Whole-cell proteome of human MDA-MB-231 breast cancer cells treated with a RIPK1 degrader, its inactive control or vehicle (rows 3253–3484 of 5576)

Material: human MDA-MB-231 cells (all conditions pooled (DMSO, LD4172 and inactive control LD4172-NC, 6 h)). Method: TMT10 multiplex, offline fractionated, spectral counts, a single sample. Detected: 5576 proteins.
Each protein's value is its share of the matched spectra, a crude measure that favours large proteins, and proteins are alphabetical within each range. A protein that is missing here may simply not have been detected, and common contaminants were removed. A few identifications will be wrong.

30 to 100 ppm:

| gene name | accession | protein name |
| --- | --- | --- |
| AAAS | Q9NRG9 | Aladin |
| AAMDC | Q9H7C9 | Mth938 domain-containing protein |
| ACSS1 | Q9NUB1 | Acetyl-coenzyme A synthetase 2-like, mitochondrial |
| ADSL | P30566 | Adenylosuccinate lyase |
| AGTPBP1 | Q9UPW5 | Cytosolic carboxypeptidase 1 |
| AKR1C3/AKR1C1 | P42330 | Aldo-keto reductase family 1 member C3 |
| ANKRD28 | O15084 | Serine/threonine-protein phosphatase 6 regulatory ankyrin repeat subunit A |
| ARHGAP32 | A7KAX9 | Rho GTPase-activating protein 32 |
| ARIH1 | Q9Y4X5 | E3 ubiquitin-protein ligase ARIH1 |
| ARMC9 | Q7Z3E5 | LisH domain-containing protein ARMC9 |
| ATE1 | O95260 | Arginyl-tRNA--protein transferase 1 |
| ATP6V1D | Q9Y5K8 | V-type proton ATPase subunit D |
| B3GAT3 | O94766 | Galactosylgalactosylxylosylprotein 3-beta-glucuronosyltransferase 3 |
| BCAP29 | Q9UHQ4 | B-cell receptor-associated protein 29 |
| BCL2L13 | Q9BXK5 | Bcl-2-like protein 13 |
| BICC1 | Q9H694 | Protein bicaudal C homolog 1 |
| C17orf75 | Q9HAS0 | Protein Njmu-R1 |
| C5orf22 | Q49AR2 | UPF0489 protein C5orf22 |
| CALB2 | P22676 | Calretinin |
| CALCOCO1 | Q9P1Z2 | Calcium-binding and coiled-coil domain-containing protein 1 |
| CAPN7 | Q9Y6W3 | Calpain-7 |
| CASP8 | Q14790 | Caspase-8 |
| CBX5 | P45973 | Chromobox protein homolog 5 |
| CCNB1 | P14635 | G2/mitotic-specific cyclin-B1 |
| CCNB2 | O95067 | G2/mitotic-specific cyclin-B2 |
| CCPG1 | Q9ULG6 | Cell cycle progression protein 1 |
| CD14 | P08571 | Monocyte differentiation antigen CD14 |
| CDCA2 | Q69YH5 | Cell division cycle-associated protein 2 |
| CDR2L | Q86X02 | Cerebellar degeneration-related protein 2-like |
| CEP164 | Q9UPV0 | Centrosomal protein of 164 kDa |
| CFAP97 | Q9P2B7 | Cilia- and flagella-associated protein 97 |
| CHMP7 | Q8WUX9 | Charged multivesicular body protein 7 |
| CIC | Q96RK0 | Protein capicua homolog |
| CLEC16A | Q2KHT3 | Protein CLEC16A |
| CLIC3 | O95833 | Chloride intracellular channel protein 3 |
| CLSTN1 | O94985 | Calsyntenin-1 |
| CNOT11 | Q9UKZ1 | CCR4-NOT transcription complex subunit 11 |
| COG5 | Q9UP83 | Conserved oligomeric Golgi complex subunit 5 |
| COL4A2 | P08572 | Collagen alpha-2(IV) chain |
| COPS2 | P61201 | COP9 signalosome complex subunit 2 |
| CPSF4 | O95639 | Cleavage and polyadenylation specificity factor subunit 4 |
| CRBN | Q96SW2 | Protein cereblon |
| CSNK1G3 | Q9Y6M4 | Casein kinase I isoform gamma-3 |
| CTSL | P07711 | Procathepsin L |
| CXXC1 | Q9P0U4 | CXXC-type zinc finger protein 1 |
| CYB5A | P00167 | Cytochrome b5 |
| DCAF10 | Q5QP82 | DDB1- and CUL4-associated factor 10 |
| DCAF7 | P61962 | DDB1- and CUL4-associated factor 7 |
| DCK | P27707 | Deoxycytidine kinase |
| DDX31 | Q9H8H2 | ATP-dependent DNA helicase DDX31 |
| DDX47 | Q9H0S4 | Probable ATP-dependent RNA helicase DDX47 |
| DNAJC8 | O75937 | DnaJ homolog subfamily C member 8 |
| DNPEP | Q9ULA0 | Aspartyl aminopeptidase |
| DPP4 | P27487 | Dipeptidyl peptidase 4 |
| DPP7 | Q9UHL4 | Dipeptidyl peptidase 2 |
| DSN1 | Q9H410 | Kinetochore-associated protein DSN1 homolog |
| ECD | O95905 | Protein ecdysoneless homolog |
| EEF1E1 | O43324 | Eukaryotic translation elongation factor 1 epsilon-1 |
| EGLN1 | Q9GZT9 | Egl nine homolog 1 |
| EIF3M | Q7L2H7 | Eukaryotic translation initiation factor 3 subunit M |
| ERCC4 | Q92889 | DNA repair endonuclease XPF |
| ERGIC3 | Q9Y282 | Endoplasmic reticulum-Golgi intermediate compartment protein 3 |
| ESD | P10768 | S-formylglutathione hydrolase |
| FASTKD2 | Q9NYY8 | FAST kinase domain-containing protein 2, mitochondrial |
| FHIP2A | Q5W0V3 | FHF complex subunit HOOK interacting protein 2A |
| FOXK2 | Q01167 | Forkhead box protein K2 |
| FRMD6 | Q96NE9 | FERM domain-containing protein 6 |
| FTH1 | P02794 | Ferritin heavy chain |
| FUCA1 | P04066 | Tissue alpha-L-fucosidase |
| FUCA2 | Q9BTY2 | Plasma alpha-L-fucosidase |
| FYTTD1 | Q96QD9 | UAP56-interacting factor |
| GAA | P10253 | Lysosomal alpha-glucosidase |
| GAB1 | Q13480 | GRB2-associated-binding protein 1 |
| GGNBP2 | Q9H3C7 | Gametogenetin-binding protein 2 |
| GLRX3 | O76003 | Glutaredoxin-3 |
| GOSR1 | O95249 | Golgi SNAP receptor complex member 1 |
| GSDMD | P57764 | Gasdermin-D |
| GSDME | O60443 | Gasdermin-E |
| GTF3C4 | Q9UKN8 | General transcription factor 3C polypeptide 4 |
| H1-0 | P07305 | Histone H1.0 |
| HADH | Q16836 | Hydroxyacyl-coenzyme A dehydrogenase, mitochondrial |
| HDAC4 | P56524 | Histone deacetylase 4 |
| HDAC6 | Q9UBN7 | Protein deacetylase HDAC6 |
| HMCES | Q96FZ2 | Abasic site processing protein HMCES |
| IDH3A | P50213 | Isocitrate dehydrogenase [NAD] subunit alpha, mitochondrial |
| IFIT5 | Q13325 | Interferon-induced protein with tetratricopeptide repeats 5 |
| INPP4B | O15327 | Inositol polyphosphate 4-phosphatase type II |
| IVNS1ABP | Q9Y6Y0 | Influenza virus NS1A-binding protein |
| KHDC4 | Q7Z7F0 | KH homology domain-containing protein 4 |
| KIAA0319L | Q8IZA0 | Dyslexia-associated protein KIAA0319-like protein |
| LNPK | Q9C0E8 | Endoplasmic reticulum junction formation protein lunapark |
| LPCAT4 | Q643R3 | Lysophospholipid acyltransferase LPCAT4 |
| LRCH3 | Q96II8 | DISP complex protein LRCH3 |
| LRP12 | Q9Y561 | Low-density lipoprotein receptor-related protein 12 |
| LZIC | Q8WZA0 | Protein LZIC |
| LZTFL1 | Q9NQ48 | Leucine zipper transcription factor-like protein 1 |
| MAD2L1 | Q13257 | Mitotic spindle assembly checkpoint protein MAD2A |
| MBD4 | O95243 | Methyl-CpG-binding domain protein 4 |
| MED13L | Q71F56 | Mediator of RNA polymerase II transcription subunit 13-like |
| MED17 | Q9NVC6 | Mediator of RNA polymerase II transcription subunit 17 |
| MFAP1 | P55081 | Microfibrillar-associated protein 1 |
| MGME1 | Q9BQP7 | Mitochondrial genome maintenance exonuclease 1 |
| MIOS | Q9NXC5 | GATOR2 complex protein MIOS |
| MISP | Q8IVT2 | Mitotic interactor and substrate of PLK1 |
| MMTAG2 | Q9BU76 | Multiple myeloma tumor-associated protein 2 |
| MORC2 | Q9Y6X9 | ATPase MORC2 |
| MRPS27 | Q92552 | Small ribosomal subunit protein mS27 |
| MSTO1 | Q9BUK6 | Protein misato homolog 1 |
| MTHFD2 | P13995 | Bifunctional methylenetetrahydrofolate dehydrogenase/cyclohydrolase, mitochondrial |
| MTO1 | Q9Y2Z2 | 5-taurinomethyluridine-[tRNA] synthase subunit MTO1, mitochondrial |
| MTX1 | Q13505 | Metaxin-1 |
| MYO10 | Q9HD67 | Unconventional myosin-X |
| NADSYN1 | Q6IA69 | Glutamine-dependent NAD(+) synthetase |
| NAPG | Q99747 | Gamma-soluble NSF attachment protein |
| NCAPD3 | P42695 | Condensin-2 complex subunit D3 |
| NDE1 | Q9NXR1 | Nuclear distribution protein nudE homolog 1 |
| NDEL1 | Q9GZM8 | Nuclear distribution protein nudE-like 1 |
| NEDD4 | P46934 | E3 ubiquitin-protein ligase NEDD4 |
| NFKB1 | P19838 | Nuclear factor NF-kappa-B p105 subunit |
| NFS1 | Q9Y697 | Cysteine desulfurase |
| NIF3L1 | Q9GZT8 | NIF3-like protein 1 |
| NOB1 | Q9ULX3 | RNA-binding protein NOB1 |
| NSUN4 | Q96CB9 | 5-cytosine rRNA methyltransferase NSUN4 |
| NUF2 | Q9BZD4 | Kinetochore protein Nuf2 |
| NXN | Q6DKJ4 | Nucleoredoxin |
| ORC3 | Q9UBD5 | Origin recognition complex subunit 3 |
| PAM | P19021 | Peptidyl-glycine alpha-amidating monooxygenase |
| PBK | Q96KB5 | Lymphokine-activated killer T-cell-originated protein kinase |
| PHF2 | O75151 | Lysine-specific demethylase PHF2 |
| PHKA1 | P46020 | Phosphorylase b kinase regulatory subunit alpha, skeletal muscle isoform |
| PIBF1 | Q8WXW3 | Progesterone-induced-blocking factor 1 |
| PIKFYVE | Q9Y2I7 | 1-phosphatidylinositol 3-phosphate 5-kinase |
| PLCD3 | Q8N3E9 | 1-phosphatidylinositol 4,5-bisphosphate phosphodiesterase delta-3 |
| PLEKHG3 | A1L390 | Pleckstrin homology domain-containing family G member 3 |
| PM20D2 | Q8IYS1 | Xaa-Arg dipeptidase |
| PMPCB | O75439 | Mitochondrial-processing peptidase subunit beta |
| POFUT2 | Q9Y2G5 | GDP-fucose protein O-fucosyltransferase 2 |
| PPCS | Q9HAB8 | Phosphopantothenate--cysteine ligase |
| PPP6R2 | O75170 | Serine/threonine-protein phosphatase 6 regulatory subunit 2 |
| PRKRA | O75569 | Interferon-inducible double-stranded RNA-dependent protein kinase activator A |
| PRNP | P04156 | Major prion protein |
| PRPF39 | Q86UA1 | Pre-mRNA-processing factor 39 |
| PSMB10 | P40306 | Proteasome subunit beta type-10 |
| PSME3IP1 | Q9GZU8 | PSME3-interacting protein |
| PTAR1 | Q7Z6K3 | Protein prenyltransferase alpha subunit repeat-containing protein 1 |
| PTPMT1 | Q8WUK0 | Phosphatidylglycerophosphatase and protein-tyrosine phosphatase 1 |
| PUS7L | Q9H0K6 | Pseudouridylate synthase PUS7L |
| RAB27A | P51159 | Ras-related protein Rab-27A |
| RAD23A | P54725 | UV excision repair protein RAD23 homolog A |
| RAD54B | Q9Y620 | DNA repair and recombination protein RAD54B |
| RBBP8 | Q99708 | DNA endonuclease RBBP8 |
| RBM45 | Q8IUH3 | RNA-binding protein 45 |
| RCN3 | Q96D15 | Reticulocalbin-3 |
| REPS1 | Q96D71 | RalBP1-associated Eps domain-containing protein 1 |
| REXO4 | Q9GZR2 | RNA exonuclease 4 |
| RIC8B | Q9NVN3 | Chaperone Ric-8B |
| RNASEH2A | O75792 | Ribonuclease H2 subunit A |
| RNF181 | Q9P0P0 | E3 ubiquitin-protein ligase RNF181 |
| RPAP2 | Q8IXW5 | Putative RNA polymerase II subunit B1 CTD phosphatase RPAP2 |
| RPIA | P49247 | Ribose-5-phosphate isomerase |
| RUSF1 | Q96GQ5 | RUS family member 1 |
| SARNP | P82979 | SAP domain-containing ribonucleoprotein |
| SBNO1 | A3KN83 | Protein strawberry notch homolog 1 |
| SCAF1 | Q9H7N4 | Splicing factor, arginine/serine-rich 19 |
| SCCPDH | Q8NBX0 | Saccharopine dehydrogenase-like oxidoreductase |
| SCP2 | P22307 | Sterol carrier protein 2 |
| SEMA4B | Q9NPR2 | Semaphorin-4B |
| SENP1 | Q9P0U3 | Sentrin-specific protease 1 |
| SENP6 | Q9GZR1 | Sentrin-specific protease 6 |
| SEPTIN10 | Q9P0V9 | Septin-10 |
| SEZ6L2 | Q6UXD5 | Seizure 6-like protein 2 |
| SFSWAP | Q12872 | Splicing factor, suppressor of white-apricot homolog |
| SGPP1 | Q9BX95 | Sphingosine-1-phosphate phosphatase 1 |
| SH2B1 | Q9NRF2 | SH2B adapter protein 1 |
| SH3PXD2B | A1X283 | SH3 and PX domain-containing protein 2B |
| SLC15A4 | Q8N697 | Solute carrier family 15 member 4 |
| SLC4A2 | P04920 | Anion exchange protein 2 |
| SMPD4 | Q9NXE4 | Sphingomyelin phosphodiesterase 4 |
| SMURF1 | Q9HCE7 | E3 ubiquitin-protein ligase SMURF1 |
| SNRPB | P14678 | Small nuclear ribonucleoprotein-associated proteins B and B' |
| SNX16 | P57768 | Sorting nexin-16 |
| SNX30 | Q5VWJ9 | Sorting nexin-30 |
| SNX8 | Q9Y5X2 | Sorting nexin-8 |
| SREBF1 | P36956 | Sterol regulatory element-binding protein 1 |
| SRFBP1 | Q8NEF9 | Serum response factor-binding protein 1 |
| SRGAP1 | Q7Z6B7 | SLIT-ROBO Rho GTPase-activating protein 1 |
| SRI | P30626 | Sorcin |
| STRN4 | Q9NRL3 | Striatin-4 |
| TACO1 | Q9BSH4 | Translational activator of cytochrome c oxidase 1 |
| TAF6 | P49848 | Transcription initiation factor TFIID subunit 6 |
| TAF7 | Q15545 | Transcription initiation factor TFIID subunit 7 |
| TAF8 | Q7Z7C8 | Transcription initiation factor TFIID subunit 8 |
| TAOK2 | Q9UL54 | Serine/threonine-protein kinase TAO2 |
| TBC1D17 | Q9HA65 | TBC1 domain family member 17 |
| TBCK | Q8TEA7 | TBC domain-containing protein kinase-like protein |
| TCF25 | Q9BQ70 | Ribosome quality control complex subunit TCF25 |
| TEX264 | Q9Y6I9 | Testis-expressed protein 264 |
| TFE3 | P19532 | Transcription factor E3 |
| TGFB1I1 | O43294 | Transforming growth factor beta-1-induced transcript 1 protein |
| THOC3 | Q96J01 | THO complex subunit 3 |
| THOC6 | Q86W42 | THO complex subunit 6 |
| THUMPD1 | Q9NXG2 | THUMP domain-containing protein 1 |
| THUMPD3 | Q9BV44 | tRNA (guanine(6)-N(2))-methyltransferase THUMP3 |
| TIMM21 | Q9BVV7 | Mitochondrial import inner membrane translocase subunit Tim21 |
| TMEM132A | Q24JP5 | Transmembrane protein 132A |
| TMTC3 | Q6ZXV5 | Protein O-mannosyl-transferase TMTC3 |
| TNFRSF10B | O14763 | Tumor necrosis factor receptor superfamily member 10B |
| TNFRSF21 | O75509 | Tumor necrosis factor receptor superfamily member 21 |
| TRIM11 | Q96F44 | E3 ubiquitin-protein ligase TRIM11 |
| TRIM16 | O95361 | Tripartite motif-containing protein 16 |
| TSEN34 | Q9BSV6 | tRNA-splicing endonuclease subunit Sen34 |
| TSFM | P43897 | Elongation factor Ts, mitochondrial |
| TTC19 | Q6DKK2 | Tetratricopeptide repeat protein 19, mitochondrial |
| TXNDC12 | O95881 | Thioredoxin domain-containing protein 12 |
| UBA7 | P41226 | Ubiquitin-like modifier-activating enzyme 7 |
| UBAC1 | Q9BSL1 | Ubiquitin-associated domain-containing protein 1 |
| UBXN6 | Q9BZV1 | UBX domain-containing protein 6 |
| UEVLD | Q8IX04 | Ubiquitin-conjugating enzyme E2 variant 3 |
| UQCRH | P07919 | Cytochrome b-c1 complex subunit 6, mitochondrial |
| USE1 | Q9NZ43 | Vesicle transport protein USE1 |
| USF1 | P22415 | Upstream stimulatory factor 1 |
| VAC14 | Q08AM6 | Protein VAC14 homolog |
| VPS4A | Q9UN37 | Vacuolar protein sorting-associated protein 4A |
| WIZ | O95785 | Protein Wiz |
| YOD1 | Q5VVQ6 | Ubiquitin thioesterase OTU1 |
| ZNF281 | Q9Y2X9 | Zinc finger protein 281 |
| ZNF330 | Q9Y3S2 | Zinc finger protein 330 |
| ZNF451 | Q9Y4E5 | E3 SUMO-protein ligase ZNF451 |
| ZNF592 | Q92610 | Zinc finger protein 592 |
| ZNHIT6 | Q9NWK9 | Box C/D snoRNA protein 1 |
| ZRANB2 | O95218 | Zinc finger Ran-binding domain-containing protein 2 |
| ZZZ3 | Q8IYH5 | ZZ-type zinc finger-containing protein 3 |